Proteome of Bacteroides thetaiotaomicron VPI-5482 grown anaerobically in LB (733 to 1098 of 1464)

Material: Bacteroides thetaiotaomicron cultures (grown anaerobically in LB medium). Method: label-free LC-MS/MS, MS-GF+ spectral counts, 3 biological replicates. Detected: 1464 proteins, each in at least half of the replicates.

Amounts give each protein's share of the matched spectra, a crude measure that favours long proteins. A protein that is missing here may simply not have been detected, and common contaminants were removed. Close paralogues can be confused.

symbol	protein name	share (%)	detected in
pdxB	Erythronate-4-phosphate dehydrogenase	0.026	3/3
BT_2019	Polyphosphate kinase	0.026	3/3
BT_0322	Putative oxidoreductase	0.026	3/3
BT_1360	tRNA/rRNA methyltransferase	0.026	3/3
BT_2435	MarR family transcriptional regulator	0.026	3/3
BT_4468	Arsenate reductase family protein	0.026	3/3
BT_4411	DUF4627 domain-containing protein	0.026	3/3
BT_4458	Pyridoxal kinase	0.026	3/3
BT_2439	Beta-N-acetylhexosaminidase	0.026	3/3
miaA2	tRNA dimethylallyltransferase 2	0.025	3/3
BT_0702	Chloramphenicol acetyltransferase (CAT-III)	0.025	3/3
BT_4259	Carboxy-terminal processing protease	0.025	3/3
BT_2201	SusD homolog	0.025	3/3
BT_1480	DUF3805 domain-containing protein	0.025	3/3
leuC	3-isopropylmalate dehydratase large subunit	0.025	3/3
BT_4590	DUF3276 family protein	0.025	3/3
BT_1610	DNA polymerase III subunit gamma/tau	0.025	3/3
uppS	Isoprenyl transferase	0.025	3/3
BT_3312	Glucosylceramidase	0.025	3/3
BT_1693	Periplasmic linker protein, putative multidrug resistance protein	0.025	3/3
BT_4194	Putative integral membrane protein	0.025	2/3
BT_3912	Chromosome segregation protein SMC	0.025	3/3
BT_1694	Transporter, AcrB/D/F family	0.025	2/3
BT_1361	DNA repair protein RecN	0.025	2/3
BT_2554	Putative DNA-binding protein	0.025	3/3
BT_3646	Dihydropteroate synthase	0.025	3/3
BT_2404	L-asparaginase I	0.025	3/3
BT_3879	Putative translation initiation factor SUI1	0.025	3/3
BT_0599	UDP-glucose 6-dehydrogenase	0.025	3/3
BT_0848	Uncharacterized protein	0.025	3/3
prfA	Peptide chain release factor 1	0.024	3/3
BT_3622	Glycoside transferase family 2	0.024	3/3
BT_4494	N-acetyltransferase domain-containing protein	0.024	3/3
BT_0828	dTDP-4-dehydrorhamnose 3,5-epimerase	0.024	3/3
BT_3734	Oxidoreductase	0.024	3/3
BT_2034	Two-component system response regulator	0.024	3/3
BT_3801	RteB, two-component system response regulator	0.024	3/3
BT_4538	Type I restriction enzyme EcoR124II M protein	0.024	3/3
BT_2541	Putative calcium-transporting ATPase	0.024	3/3
BT_2807	Glycoside hydrolase, family 35	0.024	3/3
BT_p548235	Fido domain-containing protein	0.024	3/3
BT_0571	Phenylacetate-coenzyme A ligase	0.024	3/3
BT_3985	Glycoside hydrolase Family 18, chitinase_18	0.024	3/3
BT_3078	5-nitroimidazole antibiotic resistance protein	0.024	3/3
dapA	4-hydroxy-tetrahydrodipicolinate synthase	0.024	3/3
BT_4002	ATPase, ParA family	0.024	2/3
BT_1972	Phosphoenolpyruvate synthase/pyruvate phosphate dikinase	0.024	2/3
BT_0970	D-ribitol-5-phosphate phosphatase	0.024	3/3
BT_3962	Glycoside hydrolase family 92	0.024	3/3
nusG	Transcription termination/antitermination protein NusG	0.023	3/3
BT_2146	4-alpha-glucanotransferase	0.023	3/3
BT_0882	Putative GTP cyclohydrolase 1 type 2	0.023	3/3
thyA	Thymidylate synthase	0.023	3/3
BT_4738	Formate acetyltransferase	0.023	3/3
BT_4005	NigD-like C-terminal domain-containing protein	0.023	3/3
BT_3255	Putative N6-adenine-specific DNA methylase	0.023	3/3
BT_2202	Putative outer membrane protein, probably involved in nutrient binding	0.023	3/3
BT_3819	PSP1 C-terminal domain-containing protein	0.023	3/3
dut	Deoxyuridine 5'-triphosphate nucleotidohydrolase	0.023	3/3
ddl	D-alanine--D-alanine ligase	0.023	3/3
susD	Starch-binding protein SusD	0.023	2/3
BT_1879	Protease IV	0.023	3/3
dnaJ	Chaperone protein DnaJ	0.023	2/3
BT_3809	ABC transporter ATP-binding protein	0.023	2/3
BT_1842	Alpha-L-fucosidase	0.023	3/3
mnmE	tRNA modification GTPase MnmE	0.022	2/3
BT_3319	Signal peptidase I	0.022	2/3
hppA	Putative K(+)-stimulated pyrophosphate-energized sodium pump	0.022	2/3
BT_1085	Putative lipoprotein	0.022	3/3
kdsB	3-deoxy-manno-octulosonate cytidylyltransferase	0.022	3/3
BT_1634	Putative aminoglycoside phosphotransferase	0.022	2/3
era	GTPase Era	0.022	2/3
BT_2017	Glucose-1-phosphate thymidylyltransferase	0.022	3/3
BT_1077	Putative aspartate aminotransferase	0.022	3/3
BT_0572	Acetohydroxyacid synthase small subunit Related	0.022	3/3
BT_1382	Putative protease	0.022	3/3
BT_1916	Putative methylmalonyl-CoA decarboxylase biotin	0.022	3/3
BT_0906	VWFA domain-containing protein	0.022	3/3
rpmA	Large ribosomal subunit protein bL27	0.022	3/3
BT_0804	Putative carbon-nitrogen hydrolase	0.022	3/3
BT_2438	Outer membrane protein beta-barrel domain-containing protein	0.022	3/3
BT_2179	Putative DNA mismatch repair protein	0.022	3/3
BT_4050	Beta-galactosidase	0.022	3/3
murA	UDP-N-acetylglucosamine 1-carboxyvinyltransferase	0.022	3/3
BT_3922	Putative ThiJ family intracellular protease/amidase	0.022	3/3
BT_1035	Coagulation factor 5/8 type, C-terminal	0.021	3/3
BT_3520	SusD homolog	0.021	3/3
BT_1054	DNA helicase	0.021	3/3
BT_1287	DUF4840 domain-containing protein	0.021	3/3
BT_3519	SusC homolog	0.021	2/3
BT_0256	Uncharacterized protein	0.021	3/3
murG	UDP-N-acetylglucosamine--N-acetylmuramyl-(pentapeptide) pyrophosphoryl-undecaprenol N-acetylglucosamine transferase	0.021	3/3
BT_4247	SusC homolog	0.021	2/3
BT_3908	ATPase dynein-related AAA domain-containing protein	0.021	2/3
BT_4204	Plasmid pRiA4b Orf3-like domain-containing protein	0.021	3/3
rimO	Ribosomal protein uS12 methylthiotransferase RimO	0.021	2/3
BT_3806	Translocation and assembly module TamB C-terminal domain-containing protein	0.021	2/3
BT_1412	Iron-sulfur flavoprotein	0.021	3/3
BT_2128	Fucose kinase	0.021	3/3
BT_2059	TonB	0.021	2/3
BT_2732	DUF3467 domain-containing protein	0.021	3/3
BT_0778	Polyphosphate kinase 2-like protein	0.021	3/3
BT_3821	Methylenetetrahydrofolate reductase	0.021	3/3
BT_2548	Leucine aminopeptidase	0.02	3/3
argH	Argininosuccinate lyase	0.02	3/3
BT_0429	Indolepyruvate oxidoreductase subunit iorB	0.02	3/3
BT_2691	Methenyltetrahydrofolate cyclohydrolase	0.02	3/3
BT_4553	NAD-dependent epimerase/dehydratase	0.02	3/3
BT_3790	DUF1735 domain-containing protein	0.02	3/3
BT_3247	DUF2723 domain-containing protein	0.02	3/3
BT_3984	SusD homolog	0.02	3/3
BT_1721	Putative glucose-1-P-cytidylyltransferase	0.02	3/3
BT_1537	Putative NADH dehydrogenase	0.02	3/3
BT_p548232	Uncharacterized protein	0.02	3/3
BT_2758	Phosphate-selective porin O and P	0.02	3/3
thiL	Thiamine-monophosphate kinase	0.02	2/3
BT_3960	Alpha-1,2-mannosidase-like protein	0.02	2/3
der	GTPase Der	0.02	2/3
BT_0428	Phenylacetate-coenzyme A ligase	0.02	2/3
BT_2039	Cation efflux system protein, AcrB/AcrD/AcrF family protein	0.02	2/3
glsB	Glycine N(alpha)-acyltransferase	0.02	2/3
BT_1414	Alginate export domain-containing protein	0.02	2/3
BT_3550	Putative long-chain-fatty-acid--CoA ligase	0.02	2/3
BT_0506	Beta-hexosaminidase	0.02	3/3
trmB	tRNA (guanine-N(7)-)-methyltransferase	0.019	3/3
cutC	PF03932 family protein CutC	0.019	3/3
rimP	Ribosome maturation factor RimP	0.019	3/3
BT_3392	Nitroreductase	0.019	3/3
cysN	Sulfate adenylyltransferase subunit 1	0.019	3/3
BT_4052	Putative ABC transporter ATP-binding protein	0.019	3/3
BT_3072	Collagenase	0.019	3/3
mnmA1	tRNA-specific 2-thiouridylase MnmA 1	0.019	3/3
BT_0411	CysQ, sulfite synthesis pathway protein	0.019	3/3
BT_4293	AAA-ATPase-like domain-containing protein	0.019	3/3
asnA	Aspartate--ammonia ligase	0.019	3/3
BT_1551	Peptidase M1A and M12B	0.019	3/3
udk	Uridine kinase	0.019	3/3
yidC	Membrane protein insertase YidC	0.019	3/3
BT_p548231	Chromosome-partitioning ATPase	0.019	3/3
BT_1500	Ribonuclease G	0.019	3/3
BT_2274	Uncharacterized protein	0.019	3/3
BT_2632	Glycoside hydrolase family 125 protein	0.018	2/3
BT_4375	Transcriptional regulator	0.018	2/3
BT_4592	Sec translocon accessory complex subunit YajC	0.018	2/3
BT_0712	ATP synthase epsilon chain	0.018	3/3
folE	GTP cyclohydrolase 1	0.018	3/3
BT_2418	START-like domain-containing protein	0.018	3/3
BT_2834	Peptidyl-dipeptidase	0.018	3/3
BT_0647	Thiamine phosphate pyrophosphorylase	0.018	3/3
BT_3021	DUF2264 domain-containing protein	0.018	3/3
BT_1871	Retaining alpha-galactosidase	0.018	3/3
BT_2077	Acetolactate synthase large subunit	0.018	3/3
BT_1146	Putative metallo-beta-lactamase	0.018	3/3
BT_0677	Thioredoxin (TRX)	0.018	3/3
BT_1678	DUF2520 domain-containing protein	0.018	3/3
BT_4128	Putative Sua5/yciO/yrdC family protein	0.017	3/3
BT_0903	BatE, TRP domain containing protein	0.017	3/3
BT_2052	Putative membrane protein	0.017	3/3
BT_4063	NADH dehydrogenase I, chain I	0.017	3/3
leuB	3-isopropylmalate dehydrogenase	0.017	3/3
rsmI	Ribosomal RNA small subunit methyltransferase I	0.017	3/3
BT_2407	NAD-utilizing dehydrogenase	0.017	3/3
BT_4694	Cation efflux system protein	0.017	2/3
BT_3033	DNA topoisomerase IV subunit B	0.017	2/3
surE	5'-nucleotidase SurE	0.017	2/3
BT_0618	Electron transport complex subunit C	0.017	2/3
BT_3569	SusC homolog	0.017	3/3
BT_3081	Putative pectin degradation protein	0.017	3/3
mutL	DNA mismatch repair protein MutL	0.017	2/3
BT_0871	Diacylglycerol kinase-like, catalytic region	0.017	2/3
prfC	Peptide chain release factor 3	0.017	2/3
BT_1976a	Putative lipoprotein	0.017	2/3
rpmH	Large ribosomal subunit protein bL34	0.017	3/3
BT_1274	L-fuculose-1-phosphate aldolase	0.017	3/3
BT_2801	Inositol-1-monophosphatase	0.017	3/3
BT_4243	Glycosyl hydrolase family 109 protein 1	0.017	3/3
BT_0531	Anthranilate synthase component II	0.017	3/3
BT_4334	FtsK/SpoIIIE family protein	0.017	2/3
BT_2573	Glutamate/gamma-aminobutyrate anti-porter	0.017	2/3
BT_2228	Uncharacterized protein	0.017	3/3
sucC	Succinate--CoA ligase [ADP-forming] subunit beta	0.017	3/3
BT_1913	Nicotinate phosphoribosyltransferase	0.017	3/3
BT_2547	Fe-S metabolism associated SufE	0.017	3/3
murI	Glutamate racemase	0.017	3/3
BT_0524	Putative two-component system response regulator	0.017	3/3
rpsK	Small ribosomal subunit protein uS11	0.017	3/3
BT_0658	Uncharacterized protein	0.016	3/3
BT_0236	Dipeptidyl-peptidase	0.016	3/3
BT_1008	Xylanase	0.016	3/3
BT_4337	Beta-hexosaminidase	0.016	3/3
BT_4663	Two-component system sensor histidine kinase/response	0.016	3/3
BT_2679	Putative ion-channel protein, putative oxidoreductase	0.016	3/3
BT_0577	LysM-repeat protein	0.016	3/3
BT_4399	Lactonase family protein	0.016	3/3
BT_4252	Glycosyl hydrolase family 109 protein 2	0.016	3/3
BT_2159	Putative oxidoreductase	0.016	3/3
BT_0569	Putative acylhydrolase	0.016	3/3
BT_3306	Putative sugar isomerase	0.016	3/3
lepA	Elongation factor 4	0.016	2/3
BT_3169	Alpha-xylosidase	0.016	3/3
BT_0199	Thioesterase superfamily like protein	0.016	3/3
ruvB	Holliday junction branch migration complex subunit RuvB	0.016	2/3
BT_3854	SusC homolog	0.016	2/3
BT_0911	Putative integration host factor IHF alpha subunit	0.016	2/3
BT_1746	AAA domain-containing protein	0.016	2/3
BT_2521	RNA polymerase sigma-54	0.016	2/3
rpsT	Small ribosomal subunit protein bS20	0.016	3/3
BT_4689	Pullulanase	0.016	3/3
BT_3261	Octaprenyl-diphosphate synthase	0.016	2/3
BT_1091	Cation-transporting ATPase pacS	0.016	2/3
BT_2365	SusD homolog	0.016	2/3
BT_1952	Fe3+ ABC transporter, periplasmic iron-binding protein	0.016	2/3
BT_3859	GxGYxY sequence motif-containing protein	0.016	3/3
BT_3355	Putative auxin-regulated protein	0.016	2/3
atpG	ATP synthase gamma chain	0.016	2/3
BT_2472	Histone H1-like protein Hc1	0.016	3/3
BT_3264	Putative pyrophosphatase	0.016	3/3
BT_0612	Putative aminotransferase	0.015	3/3
BT_1578	Putative metal dependent hydrolase	0.015	3/3
ispF	2-C-methyl-D-erythritol 2,4-cyclodiphosphate synthase	0.015	3/3
BT_1300	DUF2764 domain-containing protein	0.015	3/3
BT_0455	Sialidase (Neuraminidase)	0.015	3/3
rplN	Large ribosomal subunit protein uL14	0.015	3/3
BT_1799	Putative vitamin B12 receptor	0.015	3/3
BT_3335	Carbohydrate-binding domain-containing protein	0.015	3/3
BT_4108	Glycoside hydrolase family 15	0.015	3/3
BT_4506	Putative acetyltransferase	0.015	3/3
BT_2759	DUF2795 domain-containing protein	0.015	3/3
BT_1667	Uncharacterized protein	0.015	3/3
BT_3152	ATP-dependent DNA helicase	0.015	3/3
nqrC	Na(+)-translocating NADH-quinone reductase subunit C	0.015	3/3
aroA	3-phosphoshikimate 1-carboxyvinyltransferase	0.015	3/3
BT_4418	Cell division protein ZapA	0.015	3/3
BT_1320	Phosphate-specific transport system accessory protein PhoU	0.015	3/3
BT_2049	Transcriptional regulator	0.015	3/3
BT_4331	Putative methyltransferase	0.015	2/3
BT_2744	Acetyltransferase	0.015	3/3
BT_3998	GTP pyrophosphokinase	0.015	2/3
BT_2153	Putative Fe-S oxidoreductase	0.015	2/3
BT_0747	Putative phosphatidylinositol-4-phosphate 5-kinase	0.015	3/3
BT_3919	Putative biopolymer transport protein	0.015	2/3
BT_1666	Hydrolase, haloacid dehalogenase-like hydrolase	0.015	2/3
BT_4530	ATP-dependent DNA helicase recG	0.015	2/3
BT_2103	Transcriptional regulator	0.015	2/3
BT_1675	Conserved protein, with a conserved TPR domain	0.014	2/3
BT_1834	Putative hydrogenase	0.014	2/3
BT_1625	Putative exported fucosidase	0.014	2/3
mraZ	Transcriptional regulator MraZ	0.014	3/3
BT_3727	Exo-alpha-sialidase	0.014	2/3
purU	Formyltetrahydrofolate deformylase	0.014	3/3
BT_3721	DUF2007 domain-containing protein	0.014	3/3
BT_0832	Putative phosphoserine phosphatase	0.014	3/3
ispE	4-diphosphocytidyl-2-C-methyl-D-erythritol kinase	0.014	3/3
BT_1200	DUF4251 domain-containing protein	0.014	3/3
BT_3084	Lipase, putative	0.014	3/3
lysA	Diaminopimelate decarboxylase	0.014	3/3
BT_4451	Putative MTA/SAH nucleosidase	0.014	3/3
BT_0645	Outer membrane protein beta-barrel domain-containing protein	0.014	3/3
BT_1015	Putative oxidoreductase	0.014	3/3
BT_2505	GntR family transcriptional regulator	0.014	3/3
BT_1057	Putative exonuclease	0.013	3/3
BT_3310	SusC homolog	0.013	3/3
prmA	Ribosomal protein L11 methyltransferase	0.013	3/3
BT_2035	Putative ABC transporter ATP-binding protein	0.013	3/3
BT_1204	Carboxypeptidase-like regulatory domain-containing protein	0.013	3/3
BT_1613	Outer membrane chaperone Skp (OmpH)	0.013	3/3
BT_0769	TIGR02453 family protein	0.013	3/3
carA	Carbamoyl-phosphate synthase small chain	0.013	3/3
BT_4186	DUF4861 domain-containing protein	0.013	3/3
clpX	ATP-dependent Clp protease ATP-binding subunit ClpX	0.013	2/3
BT_3895	Mrp/Nbp35 family ATP-binding protein	0.013	2/3
gmk	Guanylate kinase	0.013	2/3
BT_0898	ATP-dependent Clp protease	0.013	2/3
BT_2118	Transporter, AcrB/D/F family	0.013	2/3
BT_0680	Cation efflux system protein czcA	0.013	2/3
BT_2142	Mce/MlaD domain-containing protein	0.013	2/3
BT_4628	ATP-dependent helicase	0.013	2/3
BT_0152	Acetyl esterase (Acetylxylosidase)	0.013	3/3
BT_0346	Ribose 5-phosphate isomerase B	0.013	3/3
coaD	Phosphopantetheine adenylyltransferase	0.013	3/3
BT_3432	AAA-ATPase-like domain-containing protein	0.013	3/3
BT_1583	Thioredoxin domain-containing protein	0.013	3/3
BT_1677	Putative hydrolase	0.013	3/3
rpmG	Large ribosomal subunit protein bL33	0.013	3/3
BT_3889	Subtilisin-like serine protease	0.013	2/3
BT_1841	Neutral zinc metallopeptidase	0.013	3/3
BT_4703	Chloromuconate cycloisomerase	0.013	3/3
BT_3226	Uroporphyrinogen-III synthase HemD, putative	0.012	3/3
BT_3337	Outer membrane protein oprM, multidrug resistance protein	0.012	3/3
BT_3604	SusC homolog	0.012	3/3
trmD	tRNA (guanine-N(1)-)-methyltransferase	0.012	3/3
BT_0313	Flavodoxin	0.012	3/3
ybeY	Endoribonuclease YbeY	0.012	3/3
BT_4556	NfeD-like C-terminal domain-containing protein	0.012	3/3
BT_3035	Carboxy-terminal processing protease	0.012	3/3
BT_1205	Putative ATPase, AAA family	0.012	3/3
BT_1844	Transcriptional regulator, putative iron uptake regulation protein	0.012	3/3
BT_3856	DUF3823 domain-containing protein	0.012	3/3
BT_4517	Putative type I restriction enzyme BthVORF4518P	0.012	3/3
BT_1240	Leucine-rich repeat domain-containing protein	0.012	3/3
BT_2207	Putative ATPase/GTPase	0.012	3/3
potA	Spermidine/putrescine import ATP-binding protein PotA	0.012	3/3
BT_p548201	Uncharacterized protein	0.012	3/3
BT_2687	Cation efflux system protein	0.012	3/3
BT_2389	Putative transport protein	0.012	2/3
BT_1662	Putative molybdenum transport ATP-binding protein	0.012	2/3
BT_4012	Putative ABC oligo/dipeptide transport, ATP-binding protein	0.012	2/3
BT_1592	Putative ferrous iron transport protein	0.012	2/3
BT_3837	ABC transporter ATP-binding protein	0.012	2/3
BT_3256	Serine acetyltransferase	0.012	2/3
BT_2799	Putative PfkB family carbohydrate kinase	0.012	2/3
BT_0905	Uncharacterized protein	0.012	2/3
BT_4010	ParB/Sulfiredoxin domain-containing protein	0.012	2/3
BT_3638	Na+/H+ anti-porter	0.012	2/3
uvrB	UvrABC system protein B	0.012	2/3
BT_0452	SusC homolog	0.012	2/3
BT_3465	Two-component system sensor histidine kinase/response regulator, hybrid (One-component system)	0.012	2/3
BT_3803	Putative zinc protease	0.012	3/3
BT_3870	Putative maltose O-acetyltransferase	0.011	3/3
dtd	D-aminoacyl-tRNA deacylase	0.011	3/3
BT_1539	Cytidine deaminase	0.011	3/3
BT_1986	Ribose-5-phosphate isomerase	0.011	3/3
BT_2051	Acetyltransferase-like, GNAT family	0.011	3/3
murB	UDP-N-acetylenolpyruvoylglucosamine reductase	0.011	3/3
BT_0284	Putative peptidoglycan binding protein (LPXTG motif)	0.011	3/3
BT_1939	Putative outer membrane receptor	0.011	3/3
BT_2200	GxGYxY sequence motif-containing protein	0.011	3/3
BT_2361	HTH cro/C1-type domain-containing protein	0.011	3/3
BT_0128	DUF4296 domain-containing protein	0.011	3/3
BT_0646	Outer membrane protein beta-barrel domain-containing protein	0.011	3/3
BT_4257	Putative histidinol-phosphatase	0.011	3/3
BT_3376	Nucleotide sugar transaminase	0.011	3/3
BT_2093	Putative cytidylate kinase	0.011	3/3
BT_3342	DUF3108 domain-containing protein	0.011	3/3
BT_1636	Arylsulfatase	0.011	3/3
BT_2075	Acyl-ACP thioesterase	0.011	3/3
BT_4338	CRP family transcriptional regulator with cAMP-binding domain	0.011	3/3
BT_3861	Concanavalin A-like lectin/glucanase	0.011	3/3
BT_3460	dGTP triphosphohydrolase	0.011	3/3
BT_4480	Putative cell surface protein	0.011	3/3
BT_0585	Flavin reductase-like, FMN-binding	0.011	3/3
BT_4535	Type I restriction enzyme EcoR124II R protein	0.011	3/3
BT_0316	Putative hemin receptor	0.011	3/3
BT_0907	BatA	0.011	3/3
BT_2259	Putative lipoprotein	0.011	3/3
BT_3732	SRPBCC family protein	0.011	3/3
BT_1043	SusD homolog	0.011	3/3
BT_3365	Glycoside transferase family 2	0.011	2/3
BT_2166	Histidine kinase	0.011	3/3
BT_3891	Exodeoxyribonuclease 7 small subunit	0.011	3/3
BT_4536	DUF5655 domain-containing protein	0.011	3/3
BT_0675	N-acetylglucosamine-6-phosphate deacetylase	0.011	2/3
BT_0219	Thioredoxin C-2	0.011	3/3
BT_1999	Anaerobic ribonucleoside-triphosphate reductase-activating protein	0.011	2/3
BT_4455	Oxidoreductase, putative glycolate oxidase	0.011	2/3
BT_0356	Aldose 1-epimerase	0.011	2/3
BT_0831	ATP-dependent RNA helicase	0.011	2/3
BT_1038	Putative secreted endoglycosidase	0.01	2/3
BT_1712	Glycoside transferase family 4	0.01	2/3
BT_0154	Putative periplasmic protease	0.01	2/3
BT_3311	SusD homolog	0.01	2/3
BT_3773	Alpha-1,2-mannosidase, putative	0.01	2/3
BT_2156	Putative sugar phosphate isomerase/epimerase	0.01	2/3
BT_1502	Surface protein	0.01	2/3
BT_0736	Uncharacterized transporter BT_0736	0.01	2/3
BT_1490	YncE family protein	0.01	2/3